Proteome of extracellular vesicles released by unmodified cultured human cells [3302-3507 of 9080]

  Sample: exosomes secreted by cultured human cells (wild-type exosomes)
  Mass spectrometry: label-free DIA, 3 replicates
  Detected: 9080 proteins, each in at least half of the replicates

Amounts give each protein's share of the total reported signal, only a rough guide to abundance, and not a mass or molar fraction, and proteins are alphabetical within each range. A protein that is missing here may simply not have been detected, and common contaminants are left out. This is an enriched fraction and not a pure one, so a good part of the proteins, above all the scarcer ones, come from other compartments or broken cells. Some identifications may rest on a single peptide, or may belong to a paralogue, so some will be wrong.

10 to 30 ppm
{"gene_name": "AAR2", "protein_id": "Q9Y312", "protein_name": "Protein AAR2 homolog", "annotated_in": ""}
{"gene_name": "ACAT1", "protein_id": "P24752", "protein_name": "Acetyl-CoA acetyltransferase, mitochondrial", "annotated_in": "mitochondrion"}
{"gene_name": "ACE", "protein_id": "P12821", "protein_name": "Angiotensin-converting enzyme", "annotated_in": "cell membrane and cytoplasm"}
{"gene_name": "ADGRV1", "protein_id": "Q8WXG9", "protein_name": "Adhesion G-protein coupled receptor V1", "annotated_in": "cell membrane and cell projection"}
{"gene_name": "AK6", "protein_id": "Q9Y3D8", "protein_name": "Adenylate kinase isoenzyme 6", "annotated_in": "cytoplasm and nucleus"}
{"gene_name": "ANAPC16", "protein_id": "Q96DE5", "protein_name": "Anaphase-promoting complex subunit 16", "annotated_in": "cytoplasm and nucleus"}
{"gene_name": "ARHGEF6", "protein_id": "Q15052", "protein_name": "Rho guanine nucleotide exchange factor 6", "annotated_in": "cell projection and lamellipodium"}
{"gene_name": "ARID4B", "protein_id": "Q4LE39", "protein_name": "AT-rich interactive domain-containing protein 4B", "annotated_in": "nucleus and cytoplasm"}
{"gene_name": "ARRB2", "protein_id": "P32121", "protein_name": "Beta-arrestin-2", "annotated_in": "cytoplasm and nucleus"}
{"gene_name": "ASAP1", "protein_id": "Q9ULH1", "protein_name": "Arf-GAP with SH3 domain, ANK repeat and PH domain-containing protein 1", "annotated_in": "cytoplasm and membrane"}
{"gene_name": "ATG9A", "protein_id": "Q7Z3C6", "protein_name": "Autophagy-related protein 9A", "annotated_in": "preautophagosomal structure membrane and cytoplasmic vesicle"}
{"gene_name": "ATXN7L3B", "protein_id": "Q96GX2", "protein_name": "Ataxin-7-like protein 3B", "annotated_in": "cytoplasm"}
{"gene_name": "B4GALT2", "protein_id": "O60909", "protein_name": "Beta-1,4-galactosyltransferase 2", "annotated_in": "Golgi"}
{"gene_name": "BCAS2", "protein_id": "O75934", "protein_name": "Pre-mRNA-splicing factor SPF27", "annotated_in": "nucleus and nucleolus"}
{"gene_name": "BMI1", "protein_id": "P35226", "protein_name": "Polycomb complex protein BMI-1", "annotated_in": "nucleus and cytoplasm"}
{"gene_name": "BMP8B", "protein_id": "P34820", "protein_name": "Bone morphogenetic protein 8B", "annotated_in": "secreted"}
{"gene_name": "C17orf58", "protein_id": "Q2M2W7", "protein_name": "UPF0450 protein C17orf58", "annotated_in": ""}
{"gene_name": "C19orf25", "protein_id": "Q9UFG5", "protein_name": "UPF0449 protein C19orf25", "annotated_in": ""}
{"gene_name": "C9orf72", "protein_id": "Q96LT7", "protein_name": "Guanine nucleotide exchange factor C9orf72", "annotated_in": "cytoplasm and nucleus"}
{"gene_name": "CALCOCO1", "protein_id": "Q9P1Z2", "protein_name": "Calcium-binding and coiled-coil domain-containing protein 1", "annotated_in": "cytoplasm and nucleus"}
{"gene_name": "CAP2", "protein_id": "P40123", "protein_name": "Adenylyl cyclase-associated protein 2", "annotated_in": "cell membrane"}
{"gene_name": "CARNMT1", "protein_id": "Q8N4J0", "protein_name": "Carnosine N-methyltransferase", "annotated_in": "cytoplasm and cytosol"}
{"gene_name": "CCNB2", "protein_id": "O95067", "protein_name": "G2/mitotic-specific cyclin-B2", "annotated_in": ""}
{"gene_name": "CCNH", "protein_id": "P51946", "protein_name": "Cyclin-H", "annotated_in": "nucleus"}
{"gene_name": "CCNYL1", "protein_id": "Q8N7R7", "protein_name": "Cyclin-Y-like protein 1", "annotated_in": "cell membrane"}
{"gene_name": "CDC25C", "protein_id": "P30307", "protein_name": "M-phase inducer phosphatase 3", "annotated_in": "nucleus"}
{"gene_name": "CEMIP2", "protein_id": "Q9UHN6", "protein_name": "Cell surface hyaluronidase CEMIP2", "annotated_in": "cell membrane"}
{"gene_name": "CEP43", "protein_id": "O95684", "protein_name": "Centrosomal protein 43", "annotated_in": "cytoplasm and cytoskeleton"}
{"gene_name": "CERT1", "protein_id": "Q9Y5P4", "protein_name": "Ceramide transfer protein", "annotated_in": "cytoplasm and Golgi"}
{"gene_name": "CHMP4C", "protein_id": "Q96CF2", "protein_name": "Charged multivesicular body protein 4c", "annotated_in": "cytoplasm and cytosol"}
{"gene_name": "CHST3", "protein_id": "Q7LGC8", "protein_name": "Carbohydrate sulfotransferase 3", "annotated_in": "Golgi"}
{"gene_name": "CINP", "protein_id": "Q9BW66", "protein_name": "Cyclin-dependent kinase 2-interacting protein", "annotated_in": "nucleus"}
{"gene_name": "CNOT11", "protein_id": "Q9UKZ1", "protein_name": "CCR4-NOT transcription complex subunit 11", "annotated_in": "cytoplasm and nucleus"}
{"gene_name": "CNOT6", "protein_id": "Q9ULM6", "protein_name": "CCR4-NOT transcription complex subunit 6", "annotated_in": "cytoplasm and nucleus"}
{"gene_name": "COL4A1", "protein_id": "P02462", "protein_name": "Collagen alpha-1(IV) chain", "annotated_in": "secreted and extracellular space"}
{"gene_name": "CPNE2", "protein_id": "Q96FN4", "protein_name": "Copine-2", "annotated_in": "cytoplasm and nucleus"}
{"gene_name": "DCBLD2", "protein_id": "Q96PD2", "protein_name": "Discoidin, CUB and LCCL domain-containing protein 2", "annotated_in": "membrane"}
{"gene_name": "DDAH2", "protein_id": "O95865", "protein_name": "Putative hydrolase DDAH2", "annotated_in": "cytoplasm and mitochondrion"}
{"gene_name": "DDX49", "protein_id": "Q9Y6V7", "protein_name": "Probable ATP-dependent RNA helicase DDX49", "annotated_in": "nucleus and nucleolus"}
{"gene_name": "DDX60L", "protein_id": "Q5H9U9", "protein_name": "Probable ATP-dependent RNA helicase DDX60-like", "annotated_in": ""}
{"gene_name": "DERPC", "protein_id": "P0CG12", "protein_name": "Decreased expression in renal and prostate cancer protein", "annotated_in": "nucleus"}
{"gene_name": "DLST", "protein_id": "P36957", "protein_name": "Dihydrolipoyllysine-residue succinyltransferase component of 2-oxoglutarate dehydrogenase complex, mitochondrial", "annotated_in": "mitochondrion and nucleus"}
{"gene_name": "DMXL2", "protein_id": "Q8TDJ6", "protein_name": "DmX-like protein 2", "annotated_in": "cytoplasmic vesicle and secretory vesicle"}
{"gene_name": "DNAL1", "protein_id": "Q4LDG9", "protein_name": "Dynein axonemal light chain 1", "annotated_in": "cytoplasm and cytoskeleton"}
{"gene_name": "DOCK6", "protein_id": "Q96HP0", "protein_name": "Dedicator of cytokinesis protein 6", "annotated_in": "cytoplasm and perinuclear region"}
{"gene_name": "DOP1B", "protein_id": "Q9Y3R5", "protein_name": "Protein DOP1B", "annotated_in": "early endosome membrane and Golgi"}
{"gene_name": "DPH5", "protein_id": "Q9H2P9", "protein_name": "Diphthine methyl ester synthase", "annotated_in": ""}
{"gene_name": "EIF4A2", "protein_id": "Q14240", "protein_name": "Eukaryotic initiation factor 4A-II", "annotated_in": ""}
{"gene_name": "EMC8", "protein_id": "O43402", "protein_name": "ER membrane protein complex subunit 8", "annotated_in": "endoplasmic reticulum"}
{"gene_name": "ERI3", "protein_id": "O43414", "protein_name": "ERI1 exoribonuclease 3", "annotated_in": ""}
{"gene_name": "ESYT1", "protein_id": "Q9BSJ8", "protein_name": "Extended synaptotagmin-1", "annotated_in": "endoplasmic reticulum and cell membrane"}
{"gene_name": "ETFA", "protein_id": "P13804", "protein_name": "Electron transfer flavoprotein subunit alpha, mitochondrial", "annotated_in": "mitochondrion"}
{"gene_name": "FAM169A", "protein_id": "Q9Y6X4", "protein_name": "Soluble lamin-associated protein of 75 kDa", "annotated_in": "nucleus"}
{"gene_name": "FAM3C", "protein_id": "Q92520", "protein_name": "Protein FAM3C", "annotated_in": "secreted and cytoplasmic vesicle"}
{"gene_name": "FBXO4", "protein_id": "Q9UKT5", "protein_name": "F-box only protein 4", "annotated_in": "cytoplasm"}
{"gene_name": "GFOD1", "protein_id": "Q9NXC2", "protein_name": "Glucose-fructose oxidoreductase domain-containing protein 1", "annotated_in": "secreted"}
{"gene_name": "GINS4", "protein_id": "Q9BRT9", "protein_name": "DNA replication complex GINS protein SLD5", "annotated_in": "nucleus and chromosome"}
{"gene_name": "GMEB1", "protein_id": "Q9Y692", "protein_name": "Glucocorticoid modulatory element-binding protein 1", "annotated_in": "nucleus and cytoplasm"}
{"gene_name": "GMIP", "protein_id": "Q9P107", "protein_name": "GEM-interacting protein", "annotated_in": ""}
{"gene_name": "GNL2", "protein_id": "Q13823", "protein_name": "Nucleolar GTP-binding protein 2", "annotated_in": "nucleus and nucleolus"}
{"gene_name": "GSTK1", "protein_id": "Q9Y2Q3", "protein_name": "Glutathione S-transferase kappa 1", "annotated_in": "peroxisome"}
{"gene_name": "GSTZ1", "protein_id": "O43708", "protein_name": "Maleylacetoacetate isomerase", "annotated_in": "cytoplasm"}
{"gene_name": "HDAC3", "protein_id": "O15379", "protein_name": "Histone deacetylase 3", "annotated_in": "nucleus and chromosome"}
{"gene_name": "HDAC8", "protein_id": "Q9BY41", "protein_name": "Histone deacetylase 8", "annotated_in": "nucleus and chromosome"}
{"gene_name": "HECTD4", "protein_id": "Q9Y4D8", "protein_name": "Probable E3 ubiquitin-protein ligase HECTD4", "annotated_in": "membrane"}
{"gene_name": "HNRNPH3", "protein_id": "P31942", "protein_name": "Heterogeneous nuclear ribonucleoprotein H3", "annotated_in": "nucleus"}
{"gene_name": "HSD17B10", "protein_id": "Q99714", "protein_name": "3-hydroxyacyl-CoA dehydrogenase type-2", "annotated_in": "mitochondrion"}
{"gene_name": "HSPA12A", "protein_id": "O43301", "protein_name": "Heat shock 70 kDa protein 12A", "annotated_in": "cytoplasm and nucleus"}
{"gene_name": "IDUA", "protein_id": "P35475", "protein_name": "Alpha-L-iduronidase", "annotated_in": "lysosome"}
{"gene_name": "IFRD1", "protein_id": "O00458", "protein_name": "Interferon-related developmental regulator 1", "annotated_in": ""}
{"gene_name": "INA", "protein_id": "Q16352", "protein_name": "Alpha-internexin", "annotated_in": ""}
{"gene_name": "ING5", "protein_id": "Q8WYH8", "protein_name": "Inhibitor of growth protein 5", "annotated_in": "nucleus and chromosome"}
{"gene_name": "INPP5A", "protein_id": "Q14642", "protein_name": "Inositol polyphosphate-5-phosphatase A", "annotated_in": "cell membrane and cell projection"}
{"gene_name": "ITGB5", "protein_id": "P18084", "protein_name": "Integrin beta-5", "annotated_in": "cell membrane"}
{"gene_name": "JTB", "protein_id": "O76095", "protein_name": "Protein JTB", "annotated_in": "membrane and mitochondrion"}
{"gene_name": "JUP", "protein_id": "P14923", "protein_name": "Junction plakoglobin", "annotated_in": "cell junction and adherens junction"}
{"gene_name": "KCTD9", "protein_id": "Q7L273", "protein_name": "BTB/POZ domain-containing protein KCTD9", "annotated_in": ""}
{"gene_name": "KIF1B", "protein_id": "O60333", "protein_name": "Kinesin-like protein KIF1B", "annotated_in": "cytoplasm and cytoskeleton"}
{"gene_name": "KIF20A", "protein_id": "O95235", "protein_name": "Kinesin-like protein KIF20A", "annotated_in": "Golgi and cytoplasm"}
{"gene_name": "KIF21A", "protein_id": "Q7Z4S6", "protein_name": "Kinesin-like protein KIF21A", "annotated_in": "cytoplasm and cytoskeleton"}
{"gene_name": "KIF4A", "protein_id": "O95239", "protein_name": "Chromosome-associated kinesin KIF4A", "annotated_in": "nucleus and cytoplasm"}
{"gene_name": "KIF5A", "protein_id": "Q12840", "protein_name": "Kinesin heavy chain isoform 5A", "annotated_in": "cytoplasm and perinuclear region"}
{"gene_name": "KLHL42", "protein_id": "Q9P2K6", "protein_name": "Kelch-like protein 42", "annotated_in": "cytoplasm and cytoskeleton"}
{"gene_name": "KNL1", "protein_id": "Q8NG31", "protein_name": "Outer kinetochore KNL1 complex subunit KNL1", "annotated_in": "nucleus and chromosome"}
{"gene_name": "KRAS", "protein_id": "P01116", "protein_name": "GTPase KRas", "annotated_in": "cell membrane and endomembrane system"}
{"gene_name": "LIG4", "protein_id": "P49917", "protein_name": "DNA ligase 4", "annotated_in": "nucleus"}
{"gene_name": "LPIN3", "protein_id": "Q9BQK8", "protein_name": "Phosphatidate phosphatase LPIN3", "annotated_in": "nucleus"}
{"gene_name": "LRCH2", "protein_id": "Q5VUJ6", "protein_name": "Leucine-rich repeat and calponin homology domain-containing protein 2", "annotated_in": ""}
{"gene_name": "LRFN1", "protein_id": "Q9P244", "protein_name": "Leucine-rich repeat and fibronectin type III domain-containing protein 1", "annotated_in": "membrane and synapse"}
{"gene_name": "LRIG1", "protein_id": "Q96JA1", "protein_name": "Leucine-rich repeats and immunoglobulin-like domains protein 1", "annotated_in": "cell membrane"}
{"gene_name": "MAD2L1", "protein_id": "Q13257", "protein_name": "Mitotic spindle assembly checkpoint protein MAD2A", "annotated_in": "nucleus and chromosome"}
{"gene_name": "MAP4K5", "protein_id": "Q9Y4K4", "protein_name": "Mitogen-activated protein kinase kinase kinase kinase 5", "annotated_in": "cytoplasm"}
{"gene_name": "MED18", "protein_id": "Q9BUE0", "protein_name": "Mediator of RNA polymerase II transcription subunit 18", "annotated_in": "nucleus"}
{"gene_name": "MED20", "protein_id": "Q9H944", "protein_name": "Mediator of RNA polymerase II transcription subunit 20", "annotated_in": "nucleus"}
{"gene_name": "MGAT2", "protein_id": "Q10469", "protein_name": "Alpha-1,6-mannosyl-glycoprotein 2-beta-N-acetylglucosaminyltransferase", "annotated_in": "Golgi"}
{"gene_name": "MIDEAS", "protein_id": "Q6PJG2", "protein_name": "Mitotic deacetylase-associated SANT domain protein", "annotated_in": "nucleus"}
{"gene_name": "MMS22L", "protein_id": "Q6ZRQ5", "protein_name": "Protein MMS22-like", "annotated_in": "nucleus and chromosome"}
{"gene_name": "MMTAG2", "protein_id": "Q9BU76", "protein_name": "Multiple myeloma tumor-associated protein 2", "annotated_in": ""}
{"gene_name": "MTMR6", "protein_id": "Q9Y217", "protein_name": "Phosphatidylinositol-3,5-bisphosphate 3-phosphatase MTMR6", "annotated_in": "cytoplasm and endoplasmic reticulum"}
{"gene_name": "MTMR9", "protein_id": "Q96QG7", "protein_name": "Myotubularin-related protein 9", "annotated_in": "cytoplasm and cell projection"}
{"gene_name": "MVK", "protein_id": "Q03426", "protein_name": "Mevalonate kinase", "annotated_in": "cytoplasm and peroxisome"}
{"gene_name": "MVP", "protein_id": "Q14764", "protein_name": "Major vault protein", "annotated_in": "cytoplasm and nucleus"}
{"gene_name": "NBEA", "protein_id": "Q8NFP9", "protein_name": "Neurobeachin", "annotated_in": "cytoplasm and membrane"}
{"gene_name": "NEK3", "protein_id": "P51956", "protein_name": "Serine/threonine-protein kinase Nek3", "annotated_in": "cytoplasm and cell projection"}
{"gene_name": "NEO1", "protein_id": "Q92859", "protein_name": "Neogenin", "annotated_in": "cell membrane"}
{"gene_name": "NOP10", "protein_id": "Q9NPE3", "protein_name": "H/ACA ribonucleoprotein complex subunit 3", "annotated_in": "nucleus and nucleolus"}
{"gene_name": "NPC1", "protein_id": "O15118", "protein_name": "NPC intracellular cholesterol transporter 1", "annotated_in": "late endosome membrane and lysosome"}
{"gene_name": "NUDT2", "protein_id": "P50583", "protein_name": "Bis(5'-nucleosyl)-tetraphosphatase [asymmetrical]", "annotated_in": ""}
{"gene_name": "OARD1", "protein_id": "Q9Y530", "protein_name": "ADP-ribose glycohydrolase OARD1", "annotated_in": "nucleus and nucleoplasm"}
{"gene_name": "OLFML3", "protein_id": "Q9NRN5", "protein_name": "Olfactomedin-like protein 3", "annotated_in": "secreted"}
{"gene_name": "PAIP1", "protein_id": "Q9H074", "protein_name": "Polyadenylate-binding protein-interacting protein 1", "annotated_in": "cytoplasm"}
{"gene_name": "PAN2", "protein_id": "Q504Q3", "protein_name": "PAN2-PAN3 deadenylation complex catalytic subunit PAN2", "annotated_in": "cytoplasm and p-body"}
{"gene_name": "PARN", "protein_id": "O95453", "protein_name": "Poly(A)-specific ribonuclease PARN", "annotated_in": "nucleus and cytoplasm"}
{"gene_name": "PCDH9", "protein_id": "Q9HC56", "protein_name": "Protocadherin-9", "annotated_in": "cell membrane"}
{"gene_name": "PCDHB3", "protein_id": "Q9Y5E6", "protein_name": "Protocadherin beta-3", "annotated_in": "cell membrane"}
{"gene_name": "PDE6D", "protein_id": "O43924", "protein_name": "Retinal rod rhodopsin-sensitive cGMP 3',5'-cyclic phosphodiesterase subunit delta", "annotated_in": "cytoplasm and cytosol"}
{"gene_name": "PHACTR4", "protein_id": "Q8IZ21", "protein_name": "Phosphatase and actin regulator 4", "annotated_in": "cytoplasm and cell projection"}
{"gene_name": "PHAX", "protein_id": "Q9H814", "protein_name": "Phosphorylated adapter RNA export protein", "annotated_in": "nucleus and nucleoplasm"}
{"gene_name": "PIK3CA", "protein_id": "P42336", "protein_name": "Phosphatidylinositol 4,5-bisphosphate 3-kinase catalytic subunit alpha isoform", "annotated_in": ""}
{"gene_name": "PIN4", "protein_id": "Q9Y237", "protein_name": "Peptidyl-prolyl cis-trans isomerase NIMA-interacting 4", "annotated_in": "nucleus and nucleolus"}
{"gene_name": "PLEKHG4", "protein_id": "Q58EX7", "protein_name": "Puratrophin-1", "annotated_in": ""}
{"gene_name": "PLRG1", "protein_id": "O43660", "protein_name": "Pleiotropic regulator 1", "annotated_in": "nucleus"}
{"gene_name": "PNMA2", "protein_id": "Q9UL42", "protein_name": "Paraneoplastic antigen Ma2", "annotated_in": "nucleus and nucleolus"}
{"gene_name": "PNPT1", "protein_id": "Q8TCS8", "protein_name": "Polyribonucleotide nucleotidyltransferase 1, mitochondrial", "annotated_in": "cytoplasm and mitochondrion"}
{"gene_name": "POMGNT2", "protein_id": "Q8NAT1", "protein_name": "Protein O-linked-mannose beta-1,4-N-acetylglucosaminyltransferase 2", "annotated_in": "endoplasmic reticulum"}
{"gene_name": "POP4", "protein_id": "O95707", "protein_name": "Ribonuclease P protein subunit p29", "annotated_in": "nucleus and nucleolus"}
{"gene_name": "PPA2", "protein_id": "Q9H2U2", "protein_name": "Inorganic pyrophosphatase 2, mitochondrial", "annotated_in": "mitochondrion"}
{"gene_name": "PPT2", "protein_id": "Q9UMR5", "protein_name": "Lysosomal thioesterase PPT2", "annotated_in": "lysosome"}
{"gene_name": "PRKD3", "protein_id": "O94806", "protein_name": "Serine/threonine-protein kinase D3", "annotated_in": "cytoplasm and membrane"}
{"gene_name": "PRRC1", "protein_id": "Q96M27", "protein_name": "Protein PRRC1", "annotated_in": "Golgi and cytoplasm"}
{"gene_name": "PTPN9", "protein_id": "P43378", "protein_name": "Tyrosine-protein phosphatase non-receptor type 9", "annotated_in": "cytoplasm"}
{"gene_name": "PTPRA", "protein_id": "P18433", "protein_name": "Receptor-type tyrosine-protein phosphatase alpha", "annotated_in": "cell membrane and cell junction"}
{"gene_name": "RAB1A", "protein_id": "P62820", "protein_name": "Ras-related protein Rab-1A", "annotated_in": "Golgi and endoplasmic reticulum"}
{"gene_name": "RAB3D", "protein_id": "O95716", "protein_name": "Ras-related protein Rab-3D", "annotated_in": "cell membrane"}
{"gene_name": "RABL3", "protein_id": "Q5HYI8", "protein_name": "Rab-like protein 3", "annotated_in": ""}
{"gene_name": "RAD51C", "protein_id": "O43502", "protein_name": "DNA repair protein RAD51 homolog 3", "annotated_in": "nucleus and cytoplasm"}
{"gene_name": "RAE1", "protein_id": "P78406", "protein_name": "mRNA export factor RAE1", "annotated_in": "cytoplasm and nucleus"}
{"gene_name": "RAG1", "protein_id": "P15918", "protein_name": "V(D)J recombination-activating protein 1", "annotated_in": "nucleus"}
{"gene_name": "RANBP6", "protein_id": "O60518", "protein_name": "Ran-binding protein 6", "annotated_in": "cytoplasm and nucleus"}
{"gene_name": "RAP1A", "protein_id": "P62834", "protein_name": "Ras-related protein Rap-1A", "annotated_in": "cell membrane and cytoplasm"}
{"gene_name": "RBX1", "protein_id": "P62877", "protein_name": "E3 ubiquitin-protein ligase RBX1", "annotated_in": "cytoplasm and nucleus"}
{"gene_name": "RER1", "protein_id": "O15258", "protein_name": "Protein RER1", "annotated_in": "Golgi"}
{"gene_name": "RHOB", "protein_id": "P62745", "protein_name": "Rho-related GTP-binding protein RhoB", "annotated_in": "late endosome membrane and cell membrane"}
{"gene_name": "RIMOC1", "protein_id": "A6NDU8", "protein_name": "RAB7A-interacting MON1-CCZ1 complex subunit 1", "annotated_in": "cytoplasm and cytosol"}
{"gene_name": "RNF126", "protein_id": "Q9BV68", "protein_name": "E3 ubiquitin-protein ligase RNF126", "annotated_in": "cytoplasm and nucleus"}
{"gene_name": "ROM1", "protein_id": "Q03395", "protein_name": "Rod outer segment membrane protein 1", "annotated_in": "photoreceptor inner segment membrane and photoreceptor outer segment membrane"}
{"gene_name": "RPP40", "protein_id": "O75818", "protein_name": "Ribonuclease P protein subunit p40", "annotated_in": "nucleus and nucleolus"}
{"gene_name": "RPRD1A", "protein_id": "Q96P16", "protein_name": "Regulation of nuclear pre-mRNA domain-containing protein 1A", "annotated_in": "nucleus"}
{"gene_name": "SEC14L1", "protein_id": "Q92503", "protein_name": "SEC14-like protein 1", "annotated_in": "cytoplasm and Golgi"}
{"gene_name": "SESN2", "protein_id": "P58004", "protein_name": "Sestrin-2", "annotated_in": "cytoplasm"}
{"gene_name": "SETDB1", "protein_id": "Q15047", "protein_name": "Histone-lysine N-methyltransferase SETDB1", "annotated_in": "nucleus and cytoplasm"}
{"gene_name": "SH3GL3", "protein_id": "Q99963", "protein_name": "Endophilin-A3", "annotated_in": "cytoplasm and early endosome membrane"}
{"gene_name": "SH3GLB1", "protein_id": "Q9Y371", "protein_name": "Endophilin-B1", "annotated_in": "cytoplasm and Golgi"}
{"gene_name": "SHC1", "protein_id": "P29353", "protein_name": "SHC-transforming protein 1", "annotated_in": "cytoplasm and cell junction"}
{"gene_name": "SHQ1", "protein_id": "Q6PI26", "protein_name": "Protein SHQ1 homolog", "annotated_in": "cytoplasm and cytosol"}
{"gene_name": "SLC29A1", "protein_id": "Q99808", "protein_name": "Equilibrative nucleoside transporter 1", "annotated_in": "basolateral cell membrane and apical cell membrane"}
{"gene_name": "SMCHD1", "protein_id": "A6NHR9", "protein_name": "Structural maintenance of chromosomes flexible hinge domain-containing protein 1", "annotated_in": "chromosome"}
{"gene_name": "SNF8", "protein_id": "Q96H20", "protein_name": "Vacuolar-sorting protein SNF8", "annotated_in": "cytoplasm and endosome membrane"}
{"gene_name": "SRCAP", "protein_id": "Q6ZRS2", "protein_name": "Helicase SRCAP", "annotated_in": "nucleus"}
{"gene_name": "SRGAP2", "protein_id": "O75044", "protein_name": "SLIT-ROBO Rho GTPase-activating protein 2", "annotated_in": "cell membrane and cell projection"}
{"gene_name": "STAT3", "protein_id": "P40763", "protein_name": "Signal transducer and activator of transcription 3", "annotated_in": "cytoplasm and nucleus"}
{"gene_name": "STK25", "protein_id": "O00506", "protein_name": "Serine/threonine-protein kinase 25", "annotated_in": "cytoplasm and Golgi"}
{"gene_name": "SUPT3H", "protein_id": "O75486", "protein_name": "Transcription initiation protein SPT3 homolog", "annotated_in": "nucleus"}
{"gene_name": "SYNE1", "protein_id": "Q8NF91", "protein_name": "Nesprin-1", "annotated_in": "nucleus and cytoplasm"}
{"gene_name": "SYTL4", "protein_id": "Q96C24", "protein_name": "Synaptotagmin-like protein 4", "annotated_in": "membrane and cell membrane"}
{"gene_name": "TANGO6", "protein_id": "Q9C0B7", "protein_name": "Transport and Golgi organization protein 6 homolog", "annotated_in": "membrane"}
{"gene_name": "TASOR", "protein_id": "Q9UK61", "protein_name": "Protein TASOR", "annotated_in": "nucleus and chromosome"}
{"gene_name": "TDRD7", "protein_id": "Q8NHU6", "protein_name": "Tudor domain-containing protein 7", "annotated_in": "cytoplasm"}
{"gene_name": "TEDC1", "protein_id": "Q86SX3", "protein_name": "Tubulin epsilon and delta complex protein 1", "annotated_in": "cell projection and cilium"}
{"gene_name": "TGFBRAP1", "protein_id": "Q8WUH2", "protein_name": "Transforming growth factor-beta receptor-associated protein 1", "annotated_in": "cytoplasm and early endosome"}
{"gene_name": "TK1", "protein_id": "P04183", "protein_name": "Thymidine kinase, cytosolic", "annotated_in": "cytoplasm"}
{"gene_name": "TM9SF4", "protein_id": "Q92544", "protein_name": "Transmembrane 9 superfamily member 4", "annotated_in": "membrane and Golgi"}
{"gene_name": "TMEM230", "protein_id": "Q96A57", "protein_name": "Transmembrane protein 230", "annotated_in": "membrane and Golgi"}
{"gene_name": "TRIM24", "protein_id": "O15164", "protein_name": "Transcription intermediary factor 1-alpha", "annotated_in": "nucleus and cytoplasm"}
{"gene_name": "TRIM26", "protein_id": "Q12899", "protein_name": "Tripartite motif-containing protein 26", "annotated_in": "cytoplasm and nucleus"}
{"gene_name": "TRIM32", "protein_id": "Q13049", "protein_name": "E3 ubiquitin-protein ligase TRIM32", "annotated_in": "cytoplasm and mitochondrion"}
{"gene_name": "TSC22D4", "protein_id": "Q9Y3Q8", "protein_name": "TSC22 domain family protein 4", "annotated_in": "nucleus and cytoplasm"}
{"gene_name": "TSEN2", "protein_id": "Q8NCE0", "protein_name": "tRNA-splicing endonuclease subunit Sen2", "annotated_in": "nucleus and nucleolus"}
{"gene_name": "TSPAN15", "protein_id": "O95858", "protein_name": "Tetraspanin-15", "annotated_in": "cell membrane and late endosome membrane"}
{"gene_name": "TSPYL1", "protein_id": "Q9H0U9", "protein_name": "Testis-specific Y-encoded-like protein 1", "annotated_in": "nucleus and nucleolus"}
{"gene_name": "TTC21B", "protein_id": "Q7Z4L5", "protein_name": "Tetratricopeptide repeat protein 21B", "annotated_in": "cytoplasm and cytoskeleton"}
{"gene_name": "TTN", "protein_id": "Q8WZ42", "protein_name": "Titin", "annotated_in": "cytoplasm and nucleus"}
{"gene_name": "TTYH2", "protein_id": "Q9BSA4", "protein_name": "Protein tweety homolog 2", "annotated_in": "cell membrane"}
{"gene_name": "TWF1", "protein_id": "Q12792", "protein_name": "Twinfilin-1", "annotated_in": "cytoplasm and cytoskeleton"}
{"gene_name": "TXNRD1", "protein_id": "Q16881", "protein_name": "Thioredoxin reductase 1, cytoplasmic", "annotated_in": "cytoplasm and nucleus"}
{"gene_name": "U2AF1", "protein_id": "Q01081", "protein_name": "Splicing factor U2AF 35 kDa subunit", "annotated_in": "nucleus"}
{"gene_name": "UBAC1", "protein_id": "Q9BSL1", "protein_name": "Ubiquitin-associated domain-containing protein 1", "annotated_in": "cytoplasm"}
{"gene_name": "UBE2Q1", "protein_id": "Q7Z7E8", "protein_name": "Ubiquitin-conjugating enzyme E2 Q1", "annotated_in": "nucleus and cell projection"}
{"gene_name": "UBR7", "protein_id": "Q8N806", "protein_name": "Putative E3 ubiquitin-protein ligase UBR7", "annotated_in": ""}
{"gene_name": "UBXN6", "protein_id": "Q9BZV1", "protein_name": "UBX domain-containing protein 6", "annotated_in": "cytoplasm and cytosol"}
{"gene_name": "UEVLD", "protein_id": "Q8IX04", "protein_name": "Ubiquitin-conjugating enzyme E2 variant 3", "annotated_in": ""}
{"gene_name": "ULK1", "protein_id": "O75385", "protein_name": "Serine/threonine-protein kinase ULK1", "annotated_in": "cytoplasm and cytosol"}
{"gene_name": "UXT", "protein_id": "Q9UBK9", "protein_name": "Protein UXT", "annotated_in": "cytoplasm and nucleus"}
{"gene_name": "VTI1B", "protein_id": "Q9UEU0", "protein_name": "Vesicle transport through interaction with t-SNAREs homolog 1B", "annotated_in": "early endosome membrane and late endosome membrane"}
{"gene_name": "WDFY3", "protein_id": "Q8IZQ1", "protein_name": "WD repeat and FYVE domain-containing protein 3", "annotated_in": "nucleus and cytoplasm"}
{"gene_name": "WDR44", "protein_id": "Q5JSH3", "protein_name": "WD repeat-containing protein 44", "annotated_in": "cytoplasm and cytosol"}
{"gene_name": "WDR54", "protein_id": "Q9H977", "protein_name": "WD repeat-containing protein 54", "annotated_in": "vesicle and cytoplasm"}
{"gene_name": "WDTC1", "protein_id": "Q8N5D0", "protein_name": "WD and tetratricopeptide repeats protein 1", "annotated_in": ""}
{"gene_name": "YJU2", "protein_id": "Q9BW85", "protein_name": "Splicing factor YJU2", "annotated_in": "nucleus"}
{"gene_name": "YTHDF2", "protein_id": "Q9Y5A9", "protein_name": "YTH domain-containing family protein 2", "annotated_in": "cytoplasm and cytosol"}
{"gene_name": "ZBTB33", "protein_id": "Q86T24", "protein_name": "Transcriptional regulator Kaiso", "annotated_in": "nucleus and cytoplasm"}
{"gene_name": "ZC3H13", "protein_id": "Q5T200", "protein_name": "Zinc finger CCCH domain-containing protein 13", "annotated_in": "nucleus and nucleoplasm"}
{"gene_name": "ZFR", "protein_id": "Q96KR1", "protein_name": "Zinc finger RNA-binding protein", "annotated_in": "nucleus and cytoplasm"}
{"gene_name": "ZFYVE9", "protein_id": "O95405", "protein_name": "Zinc finger FYVE domain-containing protein 9", "annotated_in": "cytoplasm and early endosome membrane"}
{"gene_name": "ZMYM3", "protein_id": "Q14202", "protein_name": "Zinc finger MYM-type protein 3", "annotated_in": "nucleus"}
{"gene_name": "ZNF773", "protein_id": "Q6PK81", "protein_name": "Zinc finger protein 773", "annotated_in": "nucleus"}